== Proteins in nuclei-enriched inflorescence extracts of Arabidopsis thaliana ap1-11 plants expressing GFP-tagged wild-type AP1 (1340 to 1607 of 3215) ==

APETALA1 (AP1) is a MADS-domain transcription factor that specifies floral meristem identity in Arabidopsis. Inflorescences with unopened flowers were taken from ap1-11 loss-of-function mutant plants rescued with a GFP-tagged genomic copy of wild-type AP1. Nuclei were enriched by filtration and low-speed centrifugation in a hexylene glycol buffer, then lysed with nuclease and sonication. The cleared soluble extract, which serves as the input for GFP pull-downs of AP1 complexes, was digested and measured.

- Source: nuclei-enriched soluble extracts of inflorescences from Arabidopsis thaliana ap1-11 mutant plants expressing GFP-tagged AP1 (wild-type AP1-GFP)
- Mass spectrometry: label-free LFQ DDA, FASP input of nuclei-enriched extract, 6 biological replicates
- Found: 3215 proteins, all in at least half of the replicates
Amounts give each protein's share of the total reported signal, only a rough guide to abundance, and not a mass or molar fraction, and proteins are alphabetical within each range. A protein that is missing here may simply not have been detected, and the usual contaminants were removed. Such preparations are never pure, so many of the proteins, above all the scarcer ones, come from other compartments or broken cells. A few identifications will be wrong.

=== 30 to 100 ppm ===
4-coumarate--CoA ligase-like 1 (4CLL1); ABC transporter B family member 27 (ABCB27); ABC transporter C family member 2 (ABCC2); ABC transporter C family member 4 (ABCC4); ABC transporter C family member 9 (ABCC9); Putative calcium-transporting ATPase 7, plasma membrane-type (ACA7); Aconitate hydratase 3, mitochondrial (ACO3); Aspartyl protease AED3 (AED3); Serine--glyoxylate aminotransferase (AGT1); AT-hook motif nuclear-localized protein 14 (AHL14); AT-hook motif nuclear-localized protein 4 (AHL4); PHD finger protein ALFIN-LIKE 7 (AL7); C-terminal binding protein AN (AN); Annexin D1 (ANN1); Floral homeotic protein APETALA 1 (AP1); AP-2 complex subunit mu (AP2M); Aspartic proteinase A1 (APA1); Leucine-rich repeat protein kinase family protein (At1g10850); At1g12570 (At1g12570); 3-oxoacyl-[acyl-carrier-protein] reductase, chloroplastic (At1g24360); Probable inactive receptor kinase At1g27190 (At1g27190); Hydroxyproline-rich glycoprotein family protein (At1g31310); AP-4 complex subunit epsilon (At1g31730); Phosphoribulokinase, chloroplastic (At1g32060); Desiccation-like protein (At1g47980); At1g65030 (At1g65030); Probable pectate lyase 5 (At1g67750); Lung seven transmembrane receptor family protein (At1g72480); Eukaryotic translation initiation factor 4C (At2g04520).
AAA-type ATPase family protein (At2g18330); H/ACA ribonucleoprotein complex subunit 3-like protein (At2g20490); Probable inactive receptor kinase At2g26730 (At2g26730); At2g29210/F16P2.41 (At2g29210); Coiled-coil domain-containing protein 86 (At2g31410); At2g31490 (At2g31490); Uncharacterized methyltransferase At2g41040, chloroplastic (At2g41040); Alanine-tRNA ligase (At2g45060); Small ribosomal subunit protein mS80 (rPPR6) (At3g02650); NADH dehydrogenase [ubiquinone] 1 alpha subcomplex subunit 6 (At3g12260); DNA binding / DNA-directed RNA polymerase (At3g13940); Pentatricopeptide repeat-containing protein At3g15590, mitochondrial (At3g15590); NADH dehydrogenase [ubiquinone] 1 beta subcomplex subunit 10-B (At3g18410); Spindle assembly abnormal protein (At3g22520); SLH domain protein (At3g25680); Transmembrane protein (At3g28720); E3 UFM1-protein ligase 1 homolog (At3g46220); ARM repeat superfamily protein (At3g62530); Late embryogenesis abundant protein (LEA) family protein (At3g62580); AT4g00090/F6N15_8 (At4g00090); AAA-type ATPase family protein (At4g02470); Probable fructokinase-5 (At4g10260); Transducin/WD40 repeat-like superfamily protein (At4g18905); Probable UDP-arabinose 4-epimerase 3 (At4g20460); FAM10 family protein At4g22670 (At4g22670); DDB1- and CUL4-associated factor 13 (At4g28450); AT4g29480/F17A13_300 (At4g29480); DNA topoisomerase (At4g31210); At4g33625 (At4g33625).
Small ribosomal subunit protein mL103 (rPPR7) (At4g36680); Uncharacterized protein At5g03900, chloroplastic (At5g03900); AT5g05210/K2A11_8 (At5g05210); CDK5RAP3 protein homolog (At5g06830); ER membrane protein complex subunit 4 (At5g10780); Tudor/PWWP/MBT superfamily protein (At5g10950); Probable alpha-mannosidase At5g13980 (At5g13980); Small ribosomal subunit protein mS81 (rPPR8) (At5g15980); D-xylose-proton symporter-like 2 (At5g17010); Glycosyl hydrolase superfamily protein (At5g17500); Prefoldin chaperone subunit family protein (At5g27330); GDSL esterase/lipase At5g33370 (At5g33370); Pyruvate kinase (At5g63680); Probable sphingolipid transporter spinster homolog 1 (At5g65687); Alba DNA/RNA-binding protein (ATALBA2); AT0ZI1 protein (ATOZI1); DNA-directed RNA polymerase family protein (ATRPAC42); Leucine-rich repeat receptor-like serine/threonine-protein kinase BAM1 (BAM1); Beta-amylase 5 (BAM5); 2-Cys peroxiredoxin BAS1, chloroplastic (BAS1); Basic transcription factor 3 (BTF3); Chaperone protein dnaJ 50 (C50); Protein CANDIDATE G-PROTEIN COUPLED RECEPTOR 7 (CAND7); Exportin-2 (CAS); Serine/threonine-protein kinase 52 (CBC2); Cyclin-dependent kinase C-2 (CDKC-2); Cellulose synthase A catalytic subunit 6 [UDP-forming] (CESA6); Fructose-1,6-bisphosphatase 1, chloroplastic (CFBP1); Probable pectin methylesterase CGR3 (CGR3).
CBL-interacting serine/threonine-protein kinase 26 (CIPK26); Protein CHLOROPLAST J-LIKE DOMAIN 1, chloroplastic (CJD1); CLIP-associated protein (CLASP); Protein CLMP1 (CLMP1); RNA polymerase II C-terminal domain phosphatase-like 3 (CPL3); COP9 signalosome complex subunit 3 (CSN3); COP9 signalosome complex subunit 4 (CSN4); Transmembrane emp24 domain-containing protein p24delta4 (CYB); Cytochrome P450, family 706, subfamily A, polypeptide 3 (CYP706A3); Cytochrome b5 isoform B (CYTB5-B); Protease Do-like 9 (DEGP9); Trihelix transcription factor DF1 (DF1); Glutathione S-transferase DHAR1, mitochondrial (DHAR1); Developmentally-regulated G-protein 3 (DRG3); Phragmoplastin DRP1B (DRP1B); Protein kinase superfamily protein (DYRKP-2A); Calcium-transporting ATPase 2, endoplasmic reticulum-type (ECA2); YTH domain-containing protein ECT2 (ECT2); Eukaryotic translation initiation factor 6-2 (EIF6-2); Eukaryotic translation initiation factor 5A-2 (ELF5A-2); Arginine--tRNA ligase, chloroplastic/mitochondrial (EMB1027); Early nodulin-like protein 14 (ENODL14); DnaJ protein ERDJ2B (ERDJ2B); Eukaryotic peptide chain release factor subunit 1-2 (ERF1-2); Protein EXORDIUM-like 2 (EXL2); Protein EXORDIUM (EXO); Exocyst complex component EXO70A1 (EXO70A1); At3g57220 (F28O9.70); Omega-6 fatty acid desaturase, chloroplastic (FAD6).
Ferritin-3, chloroplastic (FER3); Peptidyl-prolyl cis-trans isomerase FKBP62 (FKBP62); NADH dehydrogenase [ubiquinone] iron-sulfur protein 4, mitochondrial (FRO1); Superoxide dismutase [Fe] 2, chloroplastic (FSD2); Probable inactive ATP-dependent zinc metalloprotease FTSHI 2, chloroplastic (FTSHI2); Alpha-L-fucosidase 2 (FUC95A); Gamma carbonic anhydrase 1, mitochondrial (GAMMACA1); Gamma carbonic anhydrase 3, mitochondrial (GAMMACA3); Glyceraldehyde-3-phosphate dehydrogenase GAPCP1, chloroplastic (GAPCP1); Probable galacturonosyltransferase 7 (GAUT7); Galacturonosyltransferase 8 (GAUT8); Aminomethyltransferase, mitochondrial (GDCST); Germin-like protein subfamily 2 member 1 (GLP4); Lactoylglutathione lyase GLX1 (GLX1); Gamma-soluble NSF attachment protein (GSNAP); Glutathione S-transferase F8, chloroplastic (GSTF8); Glutathione S-transferase F9 (GSTF9); Transcription factor GTE4 (GTE4); Histone acetyltransferase GCN5 (HAG1); Protein HEAT INTOLERANT 4 (HIT4); Putative cadmium/zinc-transporting ATPase HMA4 (HMA4); High mobility group B protein 10 (HMGB10); High mobility group B protein 6 (HMGB6); Chloroplastic import inner membrane translocase subunit HP30-2 (HP30-2); Protein HEAT STRESS TOLERANT DWD 1 (HTD1); Isocitrate dehydrogenase [NAD] catalytic subunit 5, mitochondrial (IDH5); Chromatin-remodeling ATPase INO80 (INO80); Protein IQ-DOMAIN 29 (IQD29); E3 ubiquitin-protein ligase JMJ24 (JMJ24).
3-oxoacyl-[acyl-carrier-protein] synthase II, chloroplastic (KAS2); 3-deoxy-manno-octulosonate cytidylyltransferase, mitochondrial (KDSB); K(+) efflux antiporter 1, chloroplastic (KEA1); Protein KINESIN LIGHT CHAIN-RELATED 1 (KLCR1); Protein KINASE OF THE OUTER CHLOROPLAST MEMBRANE 1 (KOC1); Long chain acyl-CoA synthetase 2 (LACS2); Long chain acyl-CoA synthetase 8 (LACS8); Mitochondrial proton/calcium exchanger protein (LETM1); Ferredoxin--NADP reductase, leaf isozyme 1, chloroplastic (LFNR1); Armadillo repeat-containing protein LFR (LFR); Dihydrolipoyl dehydrogenase 1, mitochondrial (LPD1); Dihydrolipoyllysine-residue acetyltransferase component 1 of pyruvate dehydrogenase complex, mitochondrial (LTA3); GDSL esterase/lipase LTL1 (LTL1); Ribosomal RNA small subunit methyltransferase J (MAH20.10); 65-kDa microtubule-associated protein 1 (MAP65-1); Multiple C2 domain and transmembrane region protein 6 (MCTP6); At4g01560 (MEE49); Dbj|BAA84809.1 (MJC20.20); Plant invertase/pectin methylesterase inhibitor superfamily protein (MMI9.18); Mannosyl-oligosaccharide 1,2-alpha-mannosidase MNS1 (MNS1); Mitogen-activated protein kinase 8 (MPK8); Probable mitochondrial-processing peptidase subunit alpha-2, chloroplastic/mitochondrial (MPPalpha2); Methylenetetrahydrofolate reductase (NADH) 2 (MTHFR2); Mitochondrial outer membrane import complex protein METAXIN (MTX1); AT5g57120/MUL3_6 (MUL3.6); At5g46840 (MZA15.26); Nucleosome assembly protein 1;3 (NAP1;3); Zinc finger CCCH domain-containing protein 19 (NERD); Protein NUCLEAR FUSION DEFECTIVE 2 (NFD2).
DExH-box ATP-dependent RNA helicase DExH2 (NIH); Nucleolar complex-associated protein 3 (NOC3); Protein NRT1/ PTR FAMILY 8.3 (NPF8.3); ATP-dependent helicase/deoxyribonuclease subunit B (NPU); ARP protein (REF) (NQR); Nuclear/nucleolar GTPase 2 (NUG2); Nuclear pore complex protein NUP62 (NUP62); Uncharacterized protein At3g57990 (OEP40); O-fucosyltransferase 15 (OFUT15); Polyadenylate-binding protein 8 (PAB8); Proteasome subunit alpha type-5-B (PAE2); Proteasome subunit beta type-3-A (PBC1); Proteasome subunit beta type-2-B (PBD2); Proliferating cell nuclear antigen 2 (PCNA2/PCNA); WD repeat protein (PCP1); Defensin-like protein 2 (PDF2.2); Peroxidase 12 (PER12); ATP-dependent 6-phosphofructokinase 7 (PFK7); Pyrophosphate--fructose 6-phosphate 1-phosphotransferase subunit alpha 2 (PFP-ALPHA2); Polygalacturonase inhibitor 2 (PGIP2); Alpha-glucan phosphorylase 1 (PHS1); Aquaporin PIP1-1 (PIP1-1); Probable aquaporin PIP2-5 (PIP2-5); Peroxisomal and mitochondrial division factor 2 (PMD2); Gamma-aminobutyrate transaminase POP2, mitochondrial (POP2); Serine/threonine-protein phosphatase 2A 65 kDa regulatory subunit A gamma isoform (PP2AA3); Phosphoenolpyruvate carboxylase 1 (PPC1); Small ribosomal subunit protein mS86 (rPPR1) (PPR336); Photosystem I reaction center subunit VI-1, chloroplastic (PSAH1/PSAH2).
Photosystem I reaction center subunit N, chloroplastic (PSAN); Cytochrome b-c1 complex subunit 7-1, mitochondrial (QCR7-1); Probable pectin methyltransferase QUA3 (QUA3); Ras-related protein RABA1c (RABA1C/RABA1F); Protein REBELOTE (RBL); B3 domain-containing protein REM19 (REM19); Replication factor C subunit 3 (RFC3); Replication factor C subunit 5 (RFC5); DEAD-box ATP-dependent RNA helicase 11 (RH11); DEAD-box ATP-dependent RNA helicase 12 (RH12); DEAD-box ATP-dependent RNA helicase 16 (RH16); Ribonuclease III domain-containing protein RNC1, chloroplastic (RNC1); Large ribosomal subunit protein uL16x (RPL10C); Large ribosomal subunit protein eL19y (RPL19C); Large ribosomal subunit protein bL21m (RPL21M); Large ribosomal subunit protein eL28z (RPL28A); Large ribosomal subunit protein uL29c (RPL29); Large ribosomal subunit protein bL31c (RPL31); Large ribosomal subunit protein uL29z (RPL35A/RPL35C); 26S proteasome non-ATPase regulatory subunit 4 homolog (RPN10); Probable disease resistance RPP8-like protein 4 (RPP8L4); Small ribosomal subunit protein uS12cz/uS12cy (rps12-A); Small ribosomal subunit protein uS14z/uS14y/uS14x (RPS29A); Small ribosomal subunit protein bTHXc (RPS31); Protein SHORT ROOT IN SALT MEDIUM 1 (RSA1); Serine/arginine-rich splicing factor RSZ22A (RSZ22A); Reticulon-like protein B2 (RTNLB2); Phosphoinositide phosphatase SAC6 (SAC6); S-adenosylmethionine synthase 1 (SAM1).
Subtilisin-like protease SBT1.1 (SBTI1.1); Serine carboxypeptidase-like 42 (SCPL42); Glycerol-3-phosphate dehydrogenase SDP6, mitochondrial (SDP6); Short-chain dehydrogenase/reductase SDRA (SDRA); Exocyst complex component SEC15B (SEC15B); Protein transport protein SEC24 A (SEC24A); Exocyst complex component SEC5A (SEC5A); Serine hydroxymethyltransferase 3, chloroplastic (SHM3); Guanine nucleotide exchange factor SPIKE 1 (SPK1); Squalene synthase 1 (SQS1); SEC12-like protein 2 (STL2P); SWI/SNF complex subunit SWI3D (SWI3D); Syntaxin-132 (SYP132); Syntaxin-22 (SYP22); Protein TRIGALACTOSYLDIACYLGLYCEROL 2, chloroplastic (TGD2); THO complex subunit 1 (THO1); Protein TIC 55, chloroplastic (TIC55); Eukaryotic translation initiation factor 3 subunit D (TIF3D1); Transmembrane 9 superfamily member 4 (TMN4); Tetraspanin-18 (TOM2AH2); Serine/threonine-protein kinase TOR (TOR); Serine/threonine-protein kinase TOUSLED (TOUSLED); Phosphotransferases/inositol or phosphatidylinositol kinase (TRA1B); Transportin-1 (TRN1); Tubulin beta-8 chain (TUBB8); S-adenosyl-L-methionine-dependent tRNA 4-demethylwyosine synthase (TYW1); Ubiquitin carboxyl-terminal hydrolase 5 (UBP5); Regulator of nonsense transcripts 1 homolog (UPF1); Protein VAC14 homolog (VAC14).
Mitochondrial outer membrane protein porin 4 (VDAC4); V-type proton ATPase subunit d2 (VHA-d2); Protein CTR9 homolog (VIP6); Vesicle transport v-SNARE 11 (VTI11); WPP domain-interacting tail-anchored protein 1 (WIT1); Probable xyloglucan endotransglucosylase/hydrolase protein 32 (XTH32); Zinc-finger homeodomain protein 4 (ZHD4).